**SPARC (ost-1), Caenorhabditis elegans**

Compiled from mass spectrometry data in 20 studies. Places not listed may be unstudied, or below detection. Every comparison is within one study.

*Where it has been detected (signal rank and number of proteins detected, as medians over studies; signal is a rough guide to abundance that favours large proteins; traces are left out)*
* whole animal | #770 of 4300 (3 studies, 51 to 1600)
* L4 larva | #810 of 3800 (2 studies, 690 to 920)
* young adult | #1000 of 4900 (1 study)
* whole organism | #1200 of 4500 (5 studies, 270 to 2100)
* adult worm | #830 of 2100 (1 study)
* embryo | #800 of 1900 (1 study)
* whole body | #1500 of 5100 (4 studies, 1400 to 3000)
* larva | #1600 of 3300 (1 study)
* gravid adult | #2300 of 3400 (1 study)

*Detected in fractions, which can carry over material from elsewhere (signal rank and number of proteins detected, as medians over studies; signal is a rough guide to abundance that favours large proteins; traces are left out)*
* L4 larva, mitochondria | #710 of 5900 (1 study)

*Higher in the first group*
* polysome fraction of Caenorhabditis elegans; GCN1 mutant vs wild type, young: 2× (n=3)

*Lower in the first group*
* single whole adult Caenorhabditis elegans worms; adult day 10 vs adult day 1: 2.2× (n=10)
* single whole adult Caenorhabditis elegans worms; adult day 5 vs adult day 1: 2.7× (n=11)
* whole adult Caenorhabditis elegans worms fed E. coli HT115; adult day 12 vs adult day 2, both control RNAi: 2.1× (n=5)
* 1-day-old adult Caenorhabditis elegans wild-type worms; cisplatin (300 ug/ml, 6 h) vs untreated: 2.1× (n=4)
* 1-day-old adult Caenorhabditis elegans sek-1 mutant worms; cisplatin (300 ug/ml, 6 h) vs untreated, in sek-1 mutants: 2.1× (n=4)